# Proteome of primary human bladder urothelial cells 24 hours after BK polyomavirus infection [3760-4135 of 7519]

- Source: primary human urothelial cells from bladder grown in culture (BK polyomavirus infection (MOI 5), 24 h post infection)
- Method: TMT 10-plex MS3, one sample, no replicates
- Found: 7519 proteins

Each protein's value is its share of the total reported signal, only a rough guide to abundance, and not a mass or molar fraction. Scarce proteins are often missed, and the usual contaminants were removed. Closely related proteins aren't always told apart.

| Rank | Symbol | Name | Amount (ppm) |
| --- | --- | --- | --- |
| 3760 | FANCI | Fanconi anemia group I protein | 67 |
| 3761 | SPCS3 | Signal peptidase complex subunit 3 | 67 |
| 3762 | UNC13B | Protein unc-13 homolog B | 67 |
| 3763 | HYPK | Huntingtin-interacting protein K | 67 |
| 3764 | FPGS | Folylpolyglutamate synthase, mitochondrial | 67 |
| 3765 | CFAP97 | Cilia- and flagella-associated protein 97 | 67 |
| 3766 | CAVIN3 | Caveolae-associated protein 3 | 66 |
| 3767 | FBXO38 | F-box only protein 38 | 66 |
| 3768 | MTMR3 | Phosphatidylinositol-3,5-bisphosphate 3-phosphatase MTMR3 | 66 |
| 3769 | BRD8 | Bromodomain-containing protein 8 | 66 |
| 3770 | SULF2 | Extracellular sulfatase Sulf-2 | 66 |
| 3771 | RSBN1L | Lysine-specific demethylase RSBN1L | 66 |
| 3772 | RHOG | Rho-related GTP-binding protein RhoG | 66 |
| 3773 | TRIM24 | Transcription intermediary factor 1-alpha | 66 |
| 3774 | TRAPPC12 | Trafficking protein particle complex subunit 12 | 66 |
| 3775 | ACTR10 | Actin-related protein 10 | 66 |
| 3776 | RIC8A | Chaperone Ric-8A | 66 |
| 3777 | ZNF800 | Zinc finger protein 800 | 66 |
| 3778 | SREBF2 | Sterol regulatory element-binding protein 2 | 66 |
| 3779 | DYNLT1 | Dynein light chain Tctex-type 1 | 66 |
| 3780 | TSTD1 | Thiosulfate:glutathione sulfurtransferase | 66 |
| 3781 | UBL4A | Ubiquitin-like protein 4A | 66 |
| 3782 | BIVM-ERCC5 | DNA excision repair protein ERCC-5 | 66 |
| 3783 | BCL2L13 | Bcl-2-like protein 13 | 66 |
| 3784 | JPT1 | Jupiter microtubule associated homolog 1 | 66 |
| 3785 | LZTFL1 | Leucine zipper transcription factor-like protein 1 | 66 |
| 3786 | COX6C | Cytochrome c oxidase subunit 6C | 66 |
| 3787 | AGPAT5 | 1-acyl-sn-glycerol-3-phosphate acyltransferase epsilon | 66 |
| 3788 | COX4I1 | Cytochrome c oxidase subunit 4 isoform 1, mitochondrial | 66 |
| 3789 | INTS7 | Integrator complex subunit 7 | 66 |
| 3790 | SEC11A | Signal peptidase complex catalytic subunit SEC11A | 66 |
| 3791 | C1orf50 | Uncharacterized protein C1orf50 | 66 |
| 3792 | MAPK7 | Mitogen-activated protein kinase 7 | 66 |
| 3793 | DTD1 | D-aminoacyl-tRNA deacylase 1 | 66 |
| 3794 | SNRPA | U1 small nuclear ribonucleoprotein A | 66 |
| 3795 | CLSTN1 | Calsyntenin-1 | 66 |
| 3796 | RCOR1 | REST corepressor 1 | 66 |
| 3797 | KDM4B | Lysine-specific demethylase 4B | 66 |
| 3798 | LLGL2 | LLGL scribble cell polarity complex component 2 | 66 |
| 3799 | NPM3 | Nucleoplasmin-3 | 65 |
| 3800 | WDR77 | Methylosome protein WDR77 | 65 |
| 3801 | UNC84A | Unc-84 homolog A (C. elegans) | 65 |
| 3802 | CNNM4 | Metal transporter CNNM4 | 65 |
| 3803 | HSPA2 | Heat shock-related 70 kDa protein 2 | 65 |
| 3804 | YEATS2 | YEATS domain-containing protein 2 | 65 |
| 3805 | ATP11C | Phospholipid-transporting ATPase IG | 65 |
| 3806 | STRADA | STE20-related kinase adapter protein alpha | 65 |
| 3807 | EPB41L3 | Band 4.1-like protein 3 | 65 |
| 3808 | SCARB1 | Scavenger receptor class B member 1 | 65 |
| 3809 | SDCCAG8 | Serologically defined colon cancer antigen 8 | 65 |
| 3810 | MCAT | Malonyl-CoA-acyl carrier protein transacylase, mitochondrial | 65 |
| 3811 | BMP2K | BMP-2-inducible protein kinase | 65 |
| 3812 | WRN | Bifunctional 3'-5' exonuclease/ATP-dependent helicase WRN | 65 |
| 3813 | RABL3 | Rab-like protein 3 | 65 |
| 3814 | NOTCH3 | Neurogenic locus notch homolog protein 3 | 65 |
| 3815 | CGAS | Cyclic GMP-AMP synthase | 65 |
| 3816 | PLD2 | Phospholipase D2 | 65 |
| 3817 | PGAM5 | Serine/threonine-protein phosphatase PGAM5, mitochondrial | 65 |
| 3818 | PGRMC1 | Membrane-associated progesterone receptor component 1 | 65 |
| 3819 | SEPT5 | HCG2002594, isoform CRA_c | 65 |
| 3820 | RPIA | Ribose-5-phosphate isomerase | 65 |
| 3821 | PHC2 | Polyhomeotic-like protein 2 | 65 |
| 3822 | NENF | Neudesin | 65 |
| 3823 | RFX1 | MHC class II regulatory factor RFX1 | 65 |
| 3824 | UBE3C | Ubiquitin-protein ligase E3C | 65 |
| 3825 | PGM2L1 | Glucose 1,6-bisphosphate synthase | 65 |
| 3826 | NDUFA6 | NADH dehydrogenase [ubiquinone] 1 alpha subcomplex subunit 6 | 65 |
| 3827 | RBP1 | Retinol-binding protein 1 | 65 |
| 3828 | MTUS1 | Microtubule-associated tumor suppressor 1 | 65 |
| 3829 | MED13L | Mediator of RNA polymerase II transcription subunit 13-like | 65 |
| 3830 | ZNF644 | Zinc finger protein 644 | 65 |
| 3831 | IRF3 | Interferon regulatory factor 3 | 65 |
| 3832 | PRIM2 | DNA primase large subunit | 65 |
| 3833 | HPS6 | BLOC-2 complex member HPS6 | 64 |
| 3834 | RAVER2 | Ribonucleoprotein PTB-binding 2 | 64 |
| 3835 | PBK | Lymphokine-activated killer T-cell-originated protein kinase | 64 |
| 3836 | IGSF3 | Immunoglobulin superfamily member 3 | 64 |
| 3837 | MRM3 | rRNA methyltransferase 3, mitochondrial | 64 |
| 3838 | PSME3IP1 | PSME3-interacting protein | 64 |
| 3839 | MMAA | Methylmalonic aciduria type A protein, mitochondrial | 64 |
| 3840 | CHD1L | Chromodomain-helicase-DNA-binding protein 1-like | 64 |
| 3841 | PARD6G | Partitioning defective 6 homolog gamma | 64 |
| 3842 | GCOM1 | DNA-directed RNA polymerase II subunit GRINL1A | 64 |
| 3843 | C1orf21 | Uncharacterized protein C1orf21 | 64 |
| 3844 | MTMR12 | Myotubularin-related protein 12 | 64 |
| 3845 | COL4A2 | Collagen alpha-2(IV) chain | 64 |
| 3846 | ADPRS | ADP-ribosylhydrolase ARH3 | 64 |
| 3847 | LCLAT1 | Lysocardiolipin acyltransferase 1 | 64 |
| 3848 | SLC1A5 | Neutral amino acid transporter B(0) | 64 |
| 3849 | HNRNPH2 | Heterogeneous nuclear ribonucleoprotein H2 | 64 |
| 3850 | TJAP1 | Tight junction-associated protein 1 | 64 |
| 3851 | WDR41 | WD repeat-containing protein 41 | 64 |
| 3852 | GGPS1 | Geranylgeranyl pyrophosphate synthase | 64 |
| 3853 | CD2BP2 | CD2 antigen cytoplasmic tail-binding protein 2 | 64 |
| 3854 | NEFM | Neurofilament medium polypeptide | 64 |
| 3855 | CFAP20 | Cilia- and flagella-associated protein 20 | 64 |
| 3856 | TANK | TRAF family member-associated NF-kappa-B activator | 64 |
| 3857 | GCDH | Glutaryl-CoA dehydrogenase, mitochondrial | 64 |
| 3858 | ARFGAP3 | ADP-ribosylation factor GTPase-activating protein 3 | 64 |
| 3859 | ERBB2 | Receptor tyrosine-protein kinase erbB-2 | 64 |
| 3860 | KYNU | Kynureninase | 64 |
| 3861 | EHMT2 | Histone-lysine N-methyltransferase EHMT2 | 63 |
| 3862 | ARHGEF37 | Rho guanine nucleotide exchange factor 37 | 63 |
| 3863 | BAP1 | Ubiquitin carboxyl-terminal hydrolase BAP1 | 63 |
| 3864 | NGDN | Neuroguidin | 63 |
| 3865 | CEP97 | Centrosomal protein of 97 kDa | 63 |
| 3866 | PRUNE1 | Exopolyphosphatase PRUNE1 | 63 |
| 3867 | CNOT9 | CCR4-NOT transcription complex subunit 9 | 63 |
| 3868 | TRA2A | Transformer-2 protein homolog alpha | 63 |
| 3869 | TSN | Translin | 63 |
| 3870 | INA | Alpha-internexin | 63 |
| 3871 | LTBP1 | Latent-transforming growth factor beta-binding protein 1 | 63 |
| 3872 | FAIM | Fas apoptotic inhibitory molecule 1 | 63 |
| 3873 | SDC4 | Syndecan-4 | 63 |
| 3874 | OSBPL2 | Oxysterol-binding protein-related protein 2 | 63 |
| 3875 | SYNPO | Synaptopodin | 63 |
| 3876 | UTP3 | Something about silencing protein 10 | 63 |
| 3877 | FAM162A | Protein FAM162A | 63 |
| 3878 | B4GALT1 | Beta-1,4-galactosyltransferase 1 | 63 |
| 3879 | FKBP2 | Peptidyl-prolyl cis-trans isomerase FKBP2 | 63 |
| 3880 | SCARB2 | Lysosome membrane protein 2 | 63 |
| 3881 | PRKACB | cAMP-dependent protein kinase catalytic subunit beta | 63 |
| 3882 | SELENOS | Selenoprotein S | 63 |
| 3883 | PBXIP1 | Pre-B-cell leukemia transcription factor-interacting protein 1 | 63 |
| 3884 | ITFG1 | T-cell immunomodulatory protein | 63 |
| 3885 | ABHD14B | Putative protein-lysine deacylase ABHD14B | 63 |
| 3886 | RBM5 | RNA-binding protein 5 | 63 |
| 3887 | PPP3CC | Serine/threonine-protein phosphatase 2B catalytic subunit gamma isoform | 63 |
| 3888 | WDR37 | WD repeat-containing protein 37 | 63 |
| 3889 | NUCKS1 | Nuclear ubiquitous casein and cyclin-dependent kinase substrate 1 | 63 |
| 3890 | CERS2 | Ceramide synthase 2 | 63 |
| 3891 | RPP38 | Ribonuclease P protein subunit p38 | 63 |
| 3892 | CBL | E3 ubiquitin-protein ligase CBL | 63 |
| 3893 | CISD1 | CDGSH iron-sulfur domain-containing protein 1 | 63 |
| 3894 | LPCAT1 | Lysophosphatidylcholine acyltransferase 1 | 63 |
| 3895 | WASF3 | Actin-binding protein WASF3 | 63 |
| 3896 | NCALD | Neurocalcin-delta | 63 |
| 3897 | NCBP1 | Nuclear cap-binding protein subunit 1 | 63 |
| 3898 | HMGCR | 3-hydroxy-3-methylglutaryl-coenzyme A reductase | 62 |
| 3899 | IL1B | Interleukin-1 beta | 62 |
| 3900 | TRAPPC10 | Trafficking protein particle complex subunit 10 | 62 |
| 3901 | NCBP3 | Nuclear cap-binding protein subunit 3 | 62 |
| 3902 | CDK7 | Cyclin-dependent kinase 7 | 62 |
| 3903 | DENND2D | DENN domain-containing protein 2D | 62 |
| 3904 | RIOK2 | Serine/threonine-protein kinase RIO2 | 62 |
| 3905 | WDR55 | WD repeat-containing protein 55 | 62 |
| 3906 | ARPIN | Arpin | 62 |
| 3907 | COIL | Coilin | 62 |
| 3908 | HAGH | Hydroxyacylglutathione hydrolase, mitochondrial | 62 |
| 3909 | PAXBP1 | PAX3- and PAX7-binding protein 1 | 62 |
| 3910 | METTL14 | N(6)-adenosine-methyltransferase non-catalytic subunit METTL14 | 62 |
| 3911 | DCAF7 | DDB1- and CUL4-associated factor 7 | 62 |
| 3912 | ANKRD11 | Ankyrin repeat domain-containing protein 11 | 62 |
| 3913 | ACBD6 | Acyl-CoA-binding domain-containing protein 6 | 62 |
| 3914 | MTMR9 | Myotubularin-related protein 9 | 62 |
| 3915 | TM9SF4 | Transmembrane 9 superfamily member 4 | 62 |
| 3916 | POLI | DNA polymerase iota | 62 |
| 3917 | WASF1 | Actin-binding protein WASF1 | 62 |
| 3918 | PRKACA | cAMP-dependent protein kinase catalytic subunit alpha | 62 |
| 3919 | UQCRQ | Cytochrome b-c1 complex subunit 8 | 62 |
| 3920 | SCRN3 | Secernin-3 | 62 |
| 3921 | ACOT11 | Acyl-coenzyme A thioesterase 11 | 62 |
| 3922 | TRIP13 | Pachytene checkpoint protein 2 homolog | 62 |
| 3923 | XPNPEP3 | Xaa-Pro aminopeptidase 3 | 62 |
| 3924 | TRIM47 | E3 ubiquitin-protein ligase TRIM47 | 62 |
| 3925 | FUCA2 | Plasma alpha-L-fucosidase | 62 |
| 3926 | ARF6 | ADP-ribosylation factor 6 | 62 |
| 3927 | EIPR1 | EARP and GARP complex-interacting protein 1 | 62 |
| 3928 | YIPF4 | Protein YIPF4 | 62 |
| 3929 | NUBPL | Iron-sulfur cluster transfer protein NUBPL | 62 |
| 3930 | ERCC2 | General transcription and DNA repair factor IIH helicase subunit XPD | 62 |
| 3931 | PLAU | Urokinase-type plasminogen activator | 62 |
| 3932 | NEFL | Neurofilament light polypeptide | 62 |
| 3933 | MAPK6 | Mitogen-activated protein kinase 6 | 62 |
| 3934 | CMBL | Carboxymethylenebutenolidase homolog | 62 |
| 3935 | NRBP1 | Nuclear receptor-binding protein | 62 |
| 3936 | NOP10 | H/ACA ribonucleoprotein complex subunit 3 | 62 |
| 3937 | PPIP5K2 | Inositol hexakisphosphate and diphosphoinositol-pentakisphosphate kinase 2 | 62 |
| 3938 | POLR2D | DNA-directed RNA polymerase II subunit RPB4 | 62 |
| 3939 | CD109 | CD109 antigen | 62 |
| 3940 | SCO2 | Protein SCO2 homolog, mitochondrial | 62 |
| 3941 | C7orf25 | UPF0415 protein C7orf25 | 62 |
| 3942 | VAC14 | Protein VAC14 homolog | 62 |
| 3943 | BTBD2 | BTB/POZ domain-containing protein 2 | 61 |
| 3944 | ECD | Protein ecdysoneless homolog | 61 |
| 3945 | P3H2 | Prolyl 3-hydroxylase 2 | 61 |
| 3946 | KDSR | 3-ketodihydrosphingosine reductase | 61 |
| 3947 | MSTO1 | Protein misato homolog 1 | 61 |
| 3948 | QKI | KH domain-containing RNA-binding protein QKI | 61 |
| 3949 | TMEM165 | Putative divalent cation/proton antiporter TMEM165 | 61 |
| 3950 | SLC20A1 | Sodium-dependent phosphate transporter 1 | 61 |
| 3951 | SIRPA | Tyrosine-protein phosphatase non-receptor type substrate 1 | 61 |
| 3952 | DAXX | Death domain-associated protein 6 | 61 |
| 3953 | UBL7 | Ubiquitin-like protein 7 | 61 |
| 3954 | UXS1 | UDP-glucuronic acid decarboxylase 1 | 61 |
| 3955 | CFAP298 | Cilia- and flagella-associated protein 298 | 61 |
| 3956 | MAP7D3 | MAP7 domain-containing protein 3 | 61 |
| 3957 | CINP | Cyclin-dependent kinase 2-interacting protein | 61 |
| 3958 | NEK7 | Serine/threonine-protein kinase Nek7 | 61 |
| 3959 | TOLLIP | Toll-interacting protein | 61 |
| 3960 | RPRD1B | Regulation of nuclear pre-mRNA domain-containing protein 1B | 61 |
| 3961 | ADGRL2 | Adhesion G protein-coupled receptor L2 | 61 |
| 3962 | CDK6 | Cyclin-dependent kinase 6 | 61 |
| 3963 | MPZL1 | Myelin protein zero-like protein 1 | 61 |
| 3964 | USP28 | Ubiquitin carboxyl-terminal hydrolase 28 | 61 |
| 3965 | EGLN1 | Egl nine homolog 1 | 61 |
| 3966 | TFB2M | Dimethyladenosine transferase 2, mitochondrial | 61 |
| 3967 | RRAS2 | Ras-related protein R-Ras2 | 61 |
| 3968 | MBD1 | Methyl-CpG-binding domain protein 1 | 61 |
| 3969 | RASA2 | Ras GTPase-activating protein 2 | 61 |
| 3970 | CORO1A | Coronin-1A | 61 |
| 3971 | DNAJB4 | DnaJ homolog subfamily B member 4 | 61 |
| 3972 | SNX21 | Sorting nexin-21 | 61 |
| 3973 | BACH1 | Transcription regulator protein BACH1 | 61 |
| 3974 | ATP5MG | ATP synthase F(0) complex subunit g, mitochondrial | 61 |
| 3975 | ATP1B3 | Sodium/potassium-transporting ATPase subunit beta-3 | 61 |
| 3976 | RNF114 | E3 ubiquitin-protein ligase RNF114 | 61 |
| 3977 | MTX1 | Metaxin-1 | 61 |
| 3978 | PLEKHM2 | Pleckstrin homology domain-containing family M member 2 | 61 |
| 3979 | KLHL13 | Kelch-like protein 13 | 61 |
| 3980 | FOSL1 | Fos-related antigen 1 | 61 |
| 3981 | CCNB1 | G2/mitotic-specific cyclin-B1 | 60 |
| 3982 | DECR2 | Peroxisomal 2,4-dienoyl-CoA reductase [(3E)-enoyl-CoA-producing] | 60 |
| 3983 | ARL6IP5 | PRA1 family protein 3 | 60 |
| 3984 | GNA15 | Guanine nucleotide-binding protein subunit alpha-15 | 60 |
| 3985 | ABCB7 | Iron-sulfur clusters transporter ABCB7, mitochondrial | 60 |
| 3986 | DNAJC21 | DnaJ homolog subfamily C member 21 | 60 |
| 3987 | TRAM1 | Translocating chain-associated membrane protein 1 | 60 |
| 3988 | RAD18 | E3 ubiquitin-protein ligase RAD18 | 60 |
| 3989 | UBE2F | NEDD8-conjugating enzyme UBE2F | 60 |
| 3990 | BRD2 | Bromodomain-containing protein 2 | 60 |
| 3991 | SELENBP1 | Methanethiol oxidase | 60 |
| 3992 | WTAP | Pre-mRNA-splicing regulator WTAP | 60 |
| 3993 | PMVK | Phosphomevalonate kinase | 60 |
| 3994 | INPP1 | Inositol polyphosphate 1-phosphatase | 60 |
| 3995 | PIP4K2C | Phosphatidylinositol 5-phosphate 4-kinase type-2 gamma | 60 |
| 3996 | MIPEP | Mitochondrial intermediate peptidase | 60 |
| 3997 | ISG15 | Ubiquitin-like protein ISG15 | 60 |
| 3998 | SURF2 | Surfeit locus protein 2 | 60 |
| 3999 | ZMYM1 | Zinc finger MYM-type protein 1 | 60 |
| 4000 | DDX59 | Probable ATP-dependent RNA helicase DDX59 | 60 |
| 4001 | NSMCE1 | Non-structural maintenance of chromosomes element 1 homolog | 60 |
| 4002 | DHRS11 | Dehydrogenase/reductase SDR family member 11 | 60 |
| 4003 | MRPL37 | 39S ribosomal protein L37, mitochondrial | 60 |
| 4004 | SENP3 | Sentrin-specific protease 3 | 60 |
| 4005 | FADD | FAS-associated death domain protein | 60 |
| 4006 | DPF2 | Zinc finger protein ubi-d4 | 60 |
| 4007 | CWF19L2 | CWF19-like protein 2 | 60 |
| 4008 | COMMD6 | COMM domain-containing protein 6 | 60 |
| 4009 | MYO10 | Unconventional myosin-X | 60 |
| 4010 | CPT1A | Carnitine O-palmitoyltransferase 1, liver isoform | 60 |
| 4011 | ASB6 | Ankyrin repeat and SOCS box protein 6 | 60 |
| 4012 | BEND3 | BEN domain-containing protein 3 | 60 |
| 4013 | RLIG1 | RNA ligase 1 | 60 |
| 4014 | REEP3 | Receptor expression-enhancing protein 3 | 60 |
| 4015 | EXOSC2 | Exosome complex component RRP4 | 60 |
| 4016 | ERGIC1 | Endoplasmic reticulum-Golgi intermediate compartment protein 1 | 60 |
| 4017 | PAXX | Protein PAXX | 60 |
| 4018 | TMEM40 | Transmembrane protein 40 | 59 |
| 4019 | GATC | Glutamyl-tRNA(Gln) amidotransferase subunit C, mitochondrial | 59 |
| 4020 | SETD1A | Histone-lysine N-methyltransferase SETD1A | 59 |
| 4021 | MGME1 | Mitochondrial genome maintenance exonuclease 1 | 59 |
| 4022 | PITHD1 | PITH domain-containing protein 1 | 59 |
| 4023 | PTRH2 | Peptidyl-tRNA hydrolase 2, mitochondrial | 59 |
| 4024 | B3GAT3 | Galactosylgalactosylxylosylprotein 3-beta-glucuronosyltransferase 3 | 59 |
| 4025 | EPB41L1 | Band 4.1-like protein 1 | 59 |
| 4026 | ANO10 | Anoctamin-10 | 59 |
| 4027 | SDHAF2 | Succinate dehydrogenase assembly factor 2, mitochondrial | 59 |
| 4028 | STRBP | Spermatid perinuclear RNA-binding protein | 59 |
| 4029 | SMARCA2 | SWI/SNF-related matrix-associated actin-dependent regulator of chromatin subfamily A member 2 | 59 |
| 4030 | CHMP4A | Charged multivesicular body protein 4a | 59 |
| 4031 | NMI | N-myc-interactor | 59 |
| 4032 | KIAA0319L | Dyslexia-associated protein KIAA0319-like protein | 59 |
| 4033 | PRMT9 | Protein arginine N-methyltransferase 9 | 59 |
| 4034 | BNC1 | Zinc finger protein basonuclin-1 | 59 |
| 4035 | BAG2 | BAG family molecular chaperone regulator 2 | 59 |
| 4036 | STK17B | Serine/threonine-protein kinase 17B | 59 |
| 4037 | RAB5B | Ras-related protein Rab-5B | 59 |
| 4038 | TMOD2 | Tropomodulin-2 | 59 |
| 4039 | MOB4 | MOB-like protein phocein | 59 |
| 4040 | ENO2 | Gamma-enolase | 59 |
| 4041 | HAUS4 | HAUS augmin-like complex subunit 4 | 59 |
| 4042 | MAPK13 | Mitogen-activated protein kinase 13 | 59 |
| 4043 | MFGE8 | Lactadherin | 59 |
| 4044 | SLC12A6 | Solute carrier family 12 member 6 | 59 |
| 4045 | NACC1 | Nucleus accumbens-associated protein 1 | 59 |
| 4046 | S100A4 | Protein S100-A4 | 59 |
| 4047 | UGT1A5 | UDP-glucuronosyltransferase 1A5 | 59 |
| 4048 | PAFAH1B3 | Platelet-activating factor acetylhydrolase IB subunit alpha1 | 59 |
| 4049 | PITPNM1 | Membrane-associated phosphatidylinositol transfer protein 1 | 59 |
| 4050 | RAB27A | Ras-related protein Rab-27A | 59 |
| 4051 | TBC1D17 | TBC1 domain family member 17 | 59 |
| 4052 | ALKBH5 | RNA demethylase ALKBH5 | 59 |
| 4053 | ZFYVE26 | Zinc finger FYVE domain-containing protein 26 | 59 |
| 4054 | FADS1 | Acyl-CoA (8-3)-desaturase | 59 |
| 4055 | STX5 | Syntaxin-5 | 59 |
| 4056 | NDUFS4 | NADH dehydrogenase [ubiquinone] iron-sulfur protein 4, mitochondrial | 59 |
| 4057 | HECTD3 | E3 ubiquitin-protein ligase HECTD3 | 59 |
| 4058 | SLC12A4 | Solute carrier family 12 member 4 | 58 |
| 4059 | TNFAIP8 | Tumor necrosis factor alpha-induced protein 8 | 58 |
| 4060 | FBLN1 | Fibulin-1 | 58 |
| 4061 | PLA2G4A | Cytosolic phospholipase A2 | 58 |
| 4062 | RNASET2 | Ribonuclease T2 | 58 |
| 4063 | DBR1 | Lariat debranching enzyme | 58 |
| 4064 | TPD52L1 | Tumor protein D53 | 58 |
| 4065 | WDR4 | tRNA (guanine-N(7)-)-methyltransferase non-catalytic subunit WDR4 | 58 |
| 4066 | QSOX1 | Sulfhydryl oxidase 1 | 58 |
| 4067 | SEPTIN4 | Septin-4 | 58 |
| 4068 | DAP | Death-associated protein 1 | 58 |
| 4069 | DNPH1 | 5-hydroxymethyl-dUMP N-hydrolase | 58 |
| 4070 | MPHOSPH6 | M-phase phosphoprotein 6 | 58 |
| 4071 | SIRT5 | NAD-dependent protein deacylase sirtuin-5, mitochondrial | 58 |
| 4072 | RAF1 | RAF proto-oncogene serine/threonine-protein kinase | 58 |
| 4073 | MAOB | Amine oxidase [flavin-containing] B | 58 |
| 4074 | FHIP1B | FHF complex subunit HOOK-interacting protein 1B | 58 |
| 4075 | ARL8A | ADP-ribosylation factor-like protein 8A | 58 |
| 4076 | WASHC2C | WASH complex subunit 2C | 58 |
| 4077 | BRCC3 | Lys-63-specific deubiquitinase BRCC36 | 58 |
| 4078 | GMPPB | Mannose-1-phosphate guanylyltransferase catalytic subunit beta | 58 |
| 4079 | TMEM126B | Complex I assembly factor TMEM126B, mitochondrial | 58 |
| 4080 | SMPD4 | Sphingomyelin phosphodiesterase 4 | 58 |
| 4081 | TMEM209 | Transmembrane protein 209 | 58 |
| 4082 | MMS19 | MMS19 nucleotide excision repair protein homolog | 58 |
| 4083 | MTMR1 | Myotubularin-related protein 1 | 58 |
| 4084 | CTNNAL1 | Alpha-catulin | 58 |
| 4085 | LRRC42 | Leucine-rich repeat-containing protein 42 | 58 |
| 4086 | HAUS5 | HAUS augmin-like complex subunit 5 | 58 |
| 4087 | KHNYN | Protein KHNYN | 58 |
| 4088 | ELMO3 | Engulfment and cell motility protein 3 | 58 |
| 4089 | MRPL48 | Large ribosomal subunit protein mL48 | 58 |
| 4090 | REEP4 | Receptor expression-enhancing protein 4 | 58 |
| 4091 | MTO1 | 5-taurinomethyluridine-[tRNA] synthase subunit MTO1, mitochondrial | 57 |
| 4092 | AGO1 | Protein argonaute-1 | 57 |
| 4093 | CXorf38 | Uncharacterized protein CXorf38 | 57 |
| 4094 | NPTN | Neuroplastin | 57 |
| 4095 | CAPNS2 | Calpain small subunit 2 | 57 |
| 4096 | VPS13D | Intermembrane lipid transfer protein VPS13D | 57 |
| 4097 | PPIC | Peptidyl-prolyl cis-trans isomerase C | 57 |
| 4098 | RBIS | Ribosomal biogenesis factor | 57 |
| 4099 | SOD2 | Superoxide dismutase [Mn], mitochondrial | 57 |
| 4100 | RBMS3 | RNA-binding motif, single-stranded-interacting protein 3 | 57 |
| 4101 | PIAS4 | E3 SUMO-protein ligase PIAS4 | 57 |
| 4102 | MRPL19 | Large ribosomal subunit protein bL19m | 57 |
| 4103 | EIF2B4 | Translation initiation factor eIF-2B subunit delta | 57 |
| 4104 | NEK4 | Serine/threonine-protein kinase Nek4 | 57 |
| 4105 | ELF1 | ETS-related transcription factor Elf-1 | 57 |
| 4106 | TXNIP | Thioredoxin-interacting protein | 57 |
| 4107 | CLTCL1 | Clathrin heavy chain 2 | 57 |
| 4108 | GALK2 | N-acetylgalactosamine kinase | 57 |
| 4109 | ACOX3 | Peroxisomal acyl-coenzyme A oxidase 3 | 57 |
| 4110 | PPFIBP2 | Liprin-beta-2 | 57 |
| 4111 | CLSPN | Claspin | 57 |
| 4112 | DNPEP | Aspartyl aminopeptidase | 57 |
| 4113 | RREB1 | Ras-responsive element-binding protein 1 | 57 |
| 4114 | SECISBP2L | Selenocysteine insertion sequence-binding protein 2-like | 57 |
| 4115 | TFPI2 | Tissue factor pathway inhibitor 2 | 57 |
| 4116 | CDCA2 | Cell division cycle-associated protein 2 | 57 |
| 4117 | RALA | Ras-related protein Ral-A | 57 |
| 4118 | ARID4B | AT-rich interactive domain-containing protein 4B | 57 |
| 4119 | NT5DC3 | 5'-nucleotidase domain-containing protein 3 | 57 |
| 4120 | RAB32 | Ras-related protein Rab-32 | 57 |
| 4121 | CIAO1 | Probable cytosolic iron-sulfur protein assembly protein CIAO1 | 57 |
| 4122 | NEXN | Nexilin | 56 |
| 4123 | NDRG3 | Protein NDRG3 | 56 |
| 4124 | RNASEL | 2-5A-dependent ribonuclease | 56 |
| 4125 | SESTD1 | SEC14 domain and spectrin repeat-containing protein 1 | 56 |
| 4126 | ARHGEF10L | Rho guanine nucleotide exchange factor 10-like protein | 56 |
| 4127 | INTS12 | Integrator complex subunit 12 | 56 |
| 4128 | FLYWCH2 | FLYWCH family member 2 | 56 |
| 4129 | MAPRE3 | Microtubule-associated protein RP/EB family member 3 | 56 |
| 4130 | NAGA | Alpha-N-acetylgalactosaminidase | 56 |
| 4131 | ARL3 | ADP-ribosylation factor-like protein 3 | 56 |
| 4132 | ANXA8 | Annexin A8 | 56 |
| 4133 | CARHSP1 | Calcium-regulated heat-stable protein 1 | 56 |
| 4134 | MRPS2 | Small ribosomal subunit protein uS2m | 56 |
| 4135 | ARB2A | Cotranscriptional regulator ARB2A | 56 |